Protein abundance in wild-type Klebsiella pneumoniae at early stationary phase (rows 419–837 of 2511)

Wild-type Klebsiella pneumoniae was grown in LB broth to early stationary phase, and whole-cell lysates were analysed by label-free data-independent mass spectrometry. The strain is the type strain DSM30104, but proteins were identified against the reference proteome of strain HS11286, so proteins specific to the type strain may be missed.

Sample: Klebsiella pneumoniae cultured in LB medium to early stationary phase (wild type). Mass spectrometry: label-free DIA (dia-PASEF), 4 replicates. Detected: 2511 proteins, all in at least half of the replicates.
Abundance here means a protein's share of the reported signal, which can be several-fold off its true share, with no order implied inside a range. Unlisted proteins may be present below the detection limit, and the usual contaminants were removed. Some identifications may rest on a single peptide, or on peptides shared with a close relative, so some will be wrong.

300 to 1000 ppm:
argD, Acetylornithine/succinyldiaminopimelate aminotransferase
asd, Aspartate-semialdehyde dehydrogenase
bamB, Outer membrane protein assembly factor BamB
bipA, Large ribosomal subunit assembly factor BipA
cbiA, Cobyrinate a,c-diamide synthase
clpP, ATP-dependent Clp protease proteolytic subunit
cpxR, Transcriptional regulatory protein CpxR
ddl, D-alanine--D-alanine ligase
dps, DNA protection during starvation protein
engB, Probable GTP-binding protein EngB
era, GTPase Era
eutB, Ethanolamine ammonia-lyase large subunit
fabH, Beta-ketoacyl-[acyl-carrier-protein] synthase III
fis, DNA-binding protein Fis
folE, GTP cyclohydrolase 1
frdC, Fumarate reductase subunit C
ftsA, Cell division protein FtsA
ftsZ, Cell division protein FtsZ
fucI, L-fucose isomerase
ghrA, Glyoxylate/hydroxypyruvate reductase A
ghrB, Glyoxylate/hydroxypyruvate reductase B
glk, Glucokinase
glnE, Bifunctional glutamine synthetase adenylyltransferase/adenylyl-removing enzyme
gloB, Hydroxyacylglutathione hydrolase
glyQ, Glycine--tRNA ligase alpha subunit
gmhA, Phosphoheptose isomerase
gpmB, Probable phosphoglycerate mutase GpmB
gshA, Glutamate--cysteine ligase
hemG, Protoporphyrinogen IX dehydrogenase [quinone]
hflX, GTPase HflX
hisS, Histidine--tRNA ligase
hscA, Chaperone protein HscA
ilvC, Ketol-acid reductoisomerase (NADP(+))
iolE, Inosose dehydratase
KPHS_00120, Ribose operon repressor
KPHS_00390, Formate dehydrogenase iron-sulfur subunit
KPHS_00870, Bifunctional aspartokinase/homoserine dehydrogenase
KPHS_00940, Glycerol dehydrogenase
KPHS_01030, Hydrogen peroxide-inducible genes activator
KPHS_01720, Uridine phosphorylase
KPHS_02270, Acyltransferase
KPHS_02580, Maltodextrin-binding protein
KPHS_02690, UPF0337 protein YjbJ
KPHS_02830, Single-stranded DNA-binding protein
KPHS_04180, Protein HflK
KPHS_04190, Protein HflC
KPHS_04500, Oxidoreductase
KPHS_04990, Trehalose(Maltose)-specific PTS system components IIBC
KPHS_05280, Acetolactate synthase large subunit
KPHS_05370, Alcohol dehydrogenase
KPHS_07000, peptidoglycan lytic exotransglycosylase
KPHS_07140, Threonine synthase
KPHS_08600, Hypoxanthine phosphoribosyltransferase
KPHS_09120, UPF0325 protein KPHS_09120
KPHS_09750, Aminoacyl-histidine dipeptidase
KPHS_11060, Riboflavin biosynthesis protein RibD
KPHS_11190, UPF0234 protein KPHS_11190
KPHS_11450, Periplasmic chaperone PpiD
KPHS_11580, Glycoprotein/polysaccharide metabolism
KPHS_11990, Nucleoid-associated protein KPHS_11990
KPHS_12210, Acyl-CoA thioesterase I
KPHS_13040, GNAT family acetyltransferase
KPHS_13150, Oxidoreductase
KPHS_15680, Succinate dehydrogenase iron-sulfur subunit
KPHS_16090, Diguanylate phosphodiesterase
KPHS_16200, Histidine utilization repressor
KPHS_16490, ABC-type transport system ATP-binding component
KPHS_16620, Glycosyl transferase family 3 N-terminal domain-containing protein
KPHS_16960, Glutathione import ATP-binding protein GsiA
KPHS_16970, Glutathione-binding protein GsiB
KPHS_17800, L-allo-threonine aldolase
KPHS_17930, ATP-dependent Clp protease ATP-binding subunit
KPHS_18000, Leucine-responsive regulatory protein
KPHS_18400, Asparaginyl-tRNA synthetase
KPHS_19520, dihydroorotase
KPHS_19560, Uncharacterized protein
KPHS_19840, UPF0227 protein KPHS_19840
KPHS_19850, Respiratory NADH dehydrogenase
KPHS_20130, Response regulator in two-component regulatory system with PhoQ
KPHS_20790, Putative glucose-6-phosphate 1-epimerase
KPHS_20950, asparaginase
KPHS_21050, Glutamate dehydrogenase
KPHS_21090, Sulfurtransferase
KPHS_21650, YrdC-like domain-containing protein
KPHS_22100, Phage shock protein B
KPHS_23560, D-lactate dehydrogenase
KPHS_24020, DUF218 domain-containing protein
KPHS_24290, YdgH/BhsA/McbA-like domain-containing protein
KPHS_24330, NAD(P) transhydrogenase subunit alpha
KPHS_24420, Aminobenzoyl-glutamate utilization protein
KPHS_24560, NADH:flavin oxidoreductase
KPHS_25030, Dipeptidyl carboxypeptidase II
KPHS_27230, aspartate-semialdehyde dehydrogenase
KPHS_27560, Diaminobutyrate--2-oxoglutarate aminotransferase
KPHS_29250, 2-oxoadipate dioxygenase/decarboxylase
KPHS_29310, Transcriptional repressor FrmR
KPHS_29810, Riboflavin synthase
KPHS_30440, ABC transmembrane type-1 domain-containing protein
KPHS_33320, Septum site-determining protein MinD
KPHS_33390, Endoribonuclease L-PSP
KPHS_33490, Mannose-specific PTS system protein IID
KPHS_34330, Response regulator
KPHS_35510, Uridine diphosphate galacturonate 4-epimerase
KPHS_35680, Transmembrane protein Wzc
KPHS_35740, UTP--glucose-1-phosphate uridylyltransferase
KPHS_36240, DUF1456 family protein
KPHS_36320, beta-glucosidase
KPHS_36710, Mannitol dehydrogenase
KPHS_37110, glycerophosphodiester phosphodiesterase
KPHS_37120, Sn-glycerol-3-phosphate transporter
KPHS_37490, 5'-deoxynucleotidase
KPHS_37560, Uncharacterized Nudix hydrolase YfcD
KPHS_38180, Negative regulator
KPHS_38190, Negative regulator
KPHS_38510, Carboxysome structural protein for ethanolamine utilization
KPHS_38580, Ethanolamine utilization protein
KPHS_38590, Ethanolamine utilization protein
KPHS_38640, Regulator of ethanolamine utilization
KPHS_39800, Phosphatidylserine synthase
KPHS_39870, Pseudouridine synthase
KPHS_40100, Gp36
KPHS_40730, DUF2002 family protein
KPHS_40740, DUF883 domain-containing protein
KPHS_40930, S-ribosylhomocysteine lyase
KPHS_41140, Arabinose 5-phosphate isomerase
KPHS_41410, Hydrogenase expression/formation protein HypE
KPHS_42070, glucarate dehydratase
KPHS_42620, Precorrin-8X methylmutase
KPHS_42730, Bacterial microcompartment protein homohexamer
KPHS_43070, Aldo-keto reductase
KPHS_43110, DNA-binding transcriptional regulator GalR
KPHS_45700, ABM domain-containing protein
KPHS_46330, Transcription regulator PadR N-terminal domain-containing protein
KPHS_47440, ABC transporter ATP-binding protein YrbF
KPHS_47570, Glyoxalase
KPHS_47670, ClpXP protease specificity-enhancing factor
KPHS_47680, Stringent starvation protein A
KPHS_47720, Z-ring associated protein G
KPHS_47970, Biotin carboxylase
KPHS_48460, Small ribosomal subunit protein uS11
KPHS_49460, Alpha-1,4 glucan phosphorylase
KPHS_49570, Dehydrogenase
KPHS_50180, oligopeptidase A
KPHS_50580, Periplasmic dipeptide transport protein
KPHS_50650, 3-methyl-adenine DNA glycosylase I
KPHS_51060, YibL family ribosome-associated protein
KPHS_51640, guanosine-3',5'-bis(diphosphate) 3'-diphosphatase
KPHS_52610, Putative transport protein KPHS_52610
KPHS_p201520, Mediator of plasmid stability
KPHS_p201590, Plasmid partition protein A
lamB, Maltoporin
leuS, Leucine--tRNA ligase
lptD, LPS-assembly protein LptD
menB, 1,4-dihydroxy-2-naphthoyl-CoA synthase
metG, Methionine--tRNA ligase
miaA, tRNA dimethylallyltransferase
mreB, Cell shape-determining protein MreB
murC, UDP-N-acetylmuramate--L-alanine ligase
murF, UDP-N-acetylmuramoyl-tripeptide--D-alanyl-D-alanine ligase
nadE, NH(3)-dependent NAD(+) synthetase
nqrF, Na(+)-translocating NADH-quinone reductase subunit F
nuoB, NADH-quinone oxidoreductase subunit B
panC, Pantothenate synthetase
parC, DNA topoisomerase 4 subunit A
pepA, Probable cytosol aminopeptidase
pepQ, Xaa-Pro dipeptidase
pepT, Peptidase T
pgi, Glucose-6-phosphate isomerase
plsB, Glycerol-3-phosphate acyltransferase
ppa, Inorganic pyrophosphatase
ppk, Polyphosphate kinase
prmB, Ribosomal protein uL3 glutamine methyltransferase
proC, Pyrroline-5-carboxylate reductase
purH, Bifunctional purine biosynthesis protein PurH
pyrB, Aspartate carbamoyltransferase
pyrE, Orotate phosphoribosyltransferase
pyrG, CTP synthase
recA, Protein RecA
rnr, Ribonuclease R
rpmI, Large ribosomal subunit protein bL35
rraB, Regulator of ribonuclease activity B
rsfS, Ribosomal silencing factor RsfS
sbmC, DNA gyrase inhibitor
speB, Agmatinase
speE, Polyamine aminopropyltransferase
tgt, Queuine tRNA-ribosyltransferase
tolQ, Tol-Pal system protein TolQ
trpS, Tryptophan--tRNA ligase
uvrA, UvrABC system protein A
wzzE, ECA polysaccharide chain length modulation protein
zwf, Glucose-6-phosphate 1-dehydrogenase

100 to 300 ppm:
ackA, Acetate kinase
add, Adenosine deaminase
arnA, Bifunctional polymyxin resistance protein ArnA
aroK, Shikimate kinase 1
betA, Oxygen-dependent choline dehydrogenase
betB, Betaine aldehyde dehydrogenase
carA, Carbamoyl phosphate synthase small chain
cmk, Cytidylate kinase
coaBC, Coenzyme A biosynthesis bifunctional protein CoaBC
cysQ, 3'(2'),5'-bisphosphate nucleotidase CysQ
dctA, C4-dicarboxylate transport protein
dcyD, D-cysteine desulfhydrase
deoC, Deoxyribose-phosphate aldolase
der, GTPase Der
dksA, RNA polymerase-binding transcription factor DksA
dnaA, Chromosomal replication initiator protein DnaA
dnaJ, Chaperone protein DnaJ
fabZ, 3-hydroxyacyl-[acyl-carrier-protein] dehydratase FabZ
fdhE, Protein FdhE homolog
frdD, Fumarate reductase subunit D
fsa, Fructose-6-phosphate aldolase
ftsE, Cell division ATP-binding protein FtsE
ftsY, Signal recognition particle receptor FtsY
glgA, Glycogen synthase
glmM, Phosphoglucosamine mutase
glmU, Bifunctional protein GlmU
glyA, Serine hydroxymethyltransferase
gpt, Xanthine-guanine phosphoribosyltransferase
guaC, GMP reductase
hldD, ADP-L-glycero-D-manno-heptose-6-epimerase
KPHS_00100, D-ribose transporter subunit RbsB
KPHS_00400, Formate dehydrogenase-O alpha subunit
KPHS_00550, Alpha-galactosidase
KPHS_00700, MOSC domain-containing protein
KPHS_00810, DNA-binding transcriptional dual regulator
KPHS_01190, Transcriptional activator protein
KPHS_01450, HemY N-terminal domain-containing protein
KPHS_01460, Uroporphyrinogen III methylase
KPHS_01560, Flavin mononucleotide phosphatase
KPHS_02750, Quinone oxidoreductase, NADPH-dependent
KPHS_02790, Class B acid phosphatase
KPHS_03040, S-transferase
KPHS_03510, Plasmid segregation protein ParM
KPHS_03940, Entericidin B membrane lipoprotein
KPHS_04030, Periplasmic binding protein
KPHS_04510, Transcriptional regulator
KPHS_04910, Anaerobic ribonucleoside triphosphate reductase
KPHS_04930, HTH rpiR-type domain-containing protein
KPHS_05150, Acetyltransferase, GNAT family
KPHS_05210, ATPase
KPHS_05240, 5-deoxy-glucuronate isomerase
KPHS_06220, Carbon starvation protein
KPHS_06430, Amidohydrolase 3 domain-containing protein
KPHS_07190, Molybdenum cofactor biosynthesis protein
KPHS_07270, Transcriptional activator NhaR
KPHS_07650, Transcriptional regulatory protein
KPHS_08270, Type IV pilin biogenesis transmembrane protein
KPHS_08400, Dihydrolipoyl dehydrogenase
KPHS_08610, Carbonic anhydrase
KPHS_08970, Penicillin-binding protein 1B
KPHS_09110, Carbohydrate diacid transcriptional activator CdaR
KPHS_09360, Rof protein
KPHS_09390, Lipoprotein involved with copper homeostasis and adhesion
KPHS_09910, L-xylulose kinase
KPHS_09940, Zinc ribbon domain-containing protein
KPHS_10660, Phosphate starvation-inducible protein PsiF
KPHS_11880, Efflux pump membrane transporter
KPHS_11890, Acridine efflux pump
KPHS_12200, ABC transporter ATP-binding protein YbbA
KPHS_13730, Transport
KPHS_15030, serine-type D-Ala-D-Ala carboxypeptidase
KPHS_15250, PhoH-like protein
KPHS_15560, Carboxylase
KPHS_15950, UDP-glucose 4-epimerase
KPHS_16360, Putative gluconeogenesis factor
KPHS_16380, Molybdenum cofactor biosynthesis protein B
KPHS_16840, Anaerobic C4-dicarboxylate transporter
KPHS_16910, Formate acetyltransferase 3
KPHS_16940, Molybdopterin molybdenumtransferase
KPHS_17880, OLD protein-like TOPRIM domain-containing protein
KPHS_18030, Replication-associated recombination protein A
KPHS_18060, Anaerobic dimethyl sulfoxide reductase subunit B
KPHS_18130, YcaO domain-containing protein
KPHS_18390, asparagine--tRNA ligase
KPHS_18480, Aminopeptidase N
KPHS_18560, Fe-S protein
KPHS_18630, endopeptidase La
KPHS_19720, 3-oxoacyl-[acyl-carrier-protein] synthase 2
KPHS_19970, Outer membrane-specific lipoprotein transporter subunit LolC
KPHS_20160, Adenylosuccinate lyase
KPHS_20520, diguanylate cyclase
KPHS_20750, UPF0229 protein KPHS_20750
KPHS_21380, Sodium:dicarboxylate symporter family protein
KPHS_21970, Peptide ABC transporter ATP-binding protein
KPHS_22170, HTH-type transcriptional regulatory protein TyrR
KPHS_22230, Periplasmic murein tripeptide (L-Ala-gamma-D-Glut-m-DAP) permease
KPHS_22410, DNA-binding protein Roi
KPHS_23450, Oxidoreductase
KPHS_23920, Glutamic dehyrogenase-like protein
KPHS_24040, NAD-linked aldehyde dehydrogenase A
KPHS_24500, 3-oxoadipate enol-lactonase II
KPHS_24570, NADH:flavin oxidoreductase
KPHS_25010, GntR family transcriptional regulator
KPHS_25270, beta-galactosidase
KPHS_25650, Aldehyde dehydrogenase
KPHS_26190, Phosphoenolpyruvate-dependent PTS family enzyme IIA component
KPHS_28080, Oxidoreductase
KPHS_28350, Formate dehydrogenase iron-sulfur subunit
KPHS_28470, Energy-dependent efflux protein for methyl viologen resistance
KPHS_28930, NAD-dependent aldehyde dehydrogenase
KPHS_29380, Oxidoreductase
KPHS_29800, Cyclopropane-fatty-acyl-phospholipid synthase
KPHS_30740, Glyoxalase I, nickel isomerase
KPHS_31150, Fumarase D
KPHS_31240, Cysteine desulfurase ATPase component
KPHS_31490, Oxidase
KPHS_31610, Outer membrane lipoprotein
KPHS_31790, YciI domain protein
KPHS_32260, Gamma-glutamylcyclotransferase
KPHS_32980, formate C-acetyltransferase
KPHS_33430, L-serine dehydratase
KPHS_33660, Mce/MlaD domain-containing protein
KPHS_34600, Integrase
KPHS_35000, Dehydrogenase
KPHS_35480, DUF4422 domain-containing protein
KPHS_36310, Glycine betaine/choline ABC transporter membrane protein
KPHS_36400, Phospho-beta-glucosidase
KPHS_36630, Fructose-specific PTS family enzyme IIB'BC component
KPHS_37000, FAD:protein FMN transferase
KPHS_37150, Sn-glycerol-3-phosphate dehydrogenase subunit C
KPHS_37480, alanine transaminase
KPHS_37510, Phosphatase
KPHS_37600, Dihydroneopterin triphosphate 2'-epimerase
KPHS_37610, Cell division inhibitor, NAD(P)-binding protein
KPHS_38050, Aminotransferase
KPHS_38080, histidine kinase
KPHS_38300, Phosphocarrier protein HPr
KPHS_38350, Regulatory protein
KPHS_39000, Exopolyphosphatase
KPHS_39150, Ancillary SecYEG translocon subunit
KPHS_39500, 2-component transcriptional regulator
KPHS_39650, Signal peptidase I
KPHS_39690, Anti-sigma-E factor RseA
KPHS_39760, Methyltransferase
KPHS_40870, Transcriptional repressor MprA
KPHS_40890, Multidrug resistance secretion protein
KPHS_41530, Iron ABC superfamily ATP binding cassette transporter, binding protein
KPHS_42020, Nucleoside triphosphate pyrophosphohydrolase
KPHS_42030, GTP pyrophosphokinase
KPHS_42540, Sirohydrochlorin cobaltochelatase
KPHS_42660, Bacterial microcompartment protein homohexamer
KPHS_42700, Propanediol utilization: dehydratase, small subunit
KPHS_43190, Aspartate racemase
KPHS_43700, Di-/tripeptide transporter
KPHS_43880, Single-stranded-DNA-specific exonuclease RecJ
KPHS_44030, Oxidoreductase
KPHS_44500, UPF0301 protein KPHS_44500
KPHS_46180, Glycerol dehydratase
KPHS_47240, Protein-export membrane protein SecG
KPHS_47260, Dihydropteroate synthase
KPHS_47640, Glutamate synthase large subunit
KPHS_47840, Protease TldD
KPHS_47860, Ribonuclease G
KPHS_48880, ATP-binding component of a transport system
KPHS_48920, Phosphoribulokinase
KPHS_48940, Catabolite activator protein
KPHS_49330, YdgH/BhsA/McbA-like domain-containing protein
KPHS_49550, Regulator of gluconate (Gnt) operon
KPHS_50300, AsmA domain-containing protein
KPHS_50330, Peptidase
KPHS_50770, Transcriptional regulator
KPHS_50970, Selenocysteine-specific elongation factor
KPHS_51080, DNA-binding transcriptional repressor LldR
KPHS_51240, Lipopolysaccharide heptosyltransferase 1
KPHS_51300, Deacetylase
KPHS_52870, Oxidoreductase, flavoprotein
KPHS_p100010, Replication protein A
lolD, Lipoprotein-releasing system ATP-binding protein LolD
lpoB, Penicillin-binding protein activator LpoB
matP, Macrodomain Ter protein
mdoH, Glucans biosynthesis glucosyltransferase H
minC, Probable septum site-determining protein MinC
mnmG, tRNA uridine 5-carboxymethylaminomethyl modification enzyme MnmG
moaC, Cyclic pyranopterin monophosphate synthase
mobA, Molybdenum cofactor guanylyltransferase
mqo, Probable malate:quinone oxidoreductase
mtfA, Mlc titration factor A
mutS, DNA mismatch repair protein MutS
nagB, Glucosamine-6-phosphate deaminase
nagK, N-acetyl-D-glucosamine kinase
nfuA, Fe/S biogenesis protein NfuA
nqrA, Na(+)-translocating NADH-quinone reductase subunit A
nudC, NAD-capped RNA hydrolase NudC
nuoC, NADH-quinone oxidoreductase subunit C/D
nuoI, NADH-quinone oxidoreductase subunit I
obg, GTPase Obg
orn, Oligoribonuclease
patA, Putrescine aminotransferase
pdxB, Erythronate-4-phosphate dehydrogenase
polA, DNA polymerase I
prfA, Peptide chain release factor 1
pth, Peptidyl-tRNA hydrolase
purF, Amidophosphoribosyltransferase
purK, N5-carboxyaminoimidazole ribonucleotide synthase
pyrD, Dihydroorotate dehydrogenase (quinone)
rcsB, Transcriptional regulatory protein RcsB
rlmI, Ribosomal RNA large subunit methyltransferase I
rpe, Ribulose-phosphate 3-epimerase
rpmA, Large ribosomal subunit protein bL27
rpoZ, DNA-directed RNA polymerase subunit omega
rsmA, Ribosomal RNA small subunit methyltransferase A
rsmH, Ribosomal RNA small subunit methyltransferase H
selA, L-seryl-tRNA(Sec) selenium transferase
ssuD, Alkanesulfonate monooxygenase
syd, Protein Syd
thiI, tRNA sulfurtransferase
tolB, Tol-Pal system protein TolB
treA, Periplasmic trehalase
trmB, tRNA (guanine-N(7)-)-methyltransferase
trmH, tRNA (guanosine(18)-2'-O)-methyltransferase
trmJ, tRNA (cytidine/uridine-2'-O-)-methyltransferase TrmJ
truB, tRNA pseudouridine synthase B
ubiG, Ubiquinone biosynthesis O-methyltransferase
ubiJ, Ubiquinone biosynthesis accessory factor UbiJ
uppS, Ditrans,polycis-undecaprenyl-diphosphate synthase ((2E,6E)-farnesyl-diphosphate specific)
uup, ATP-binding protein Uup
xni, Flap endonuclease Xni
zapD, Cell division protein ZapD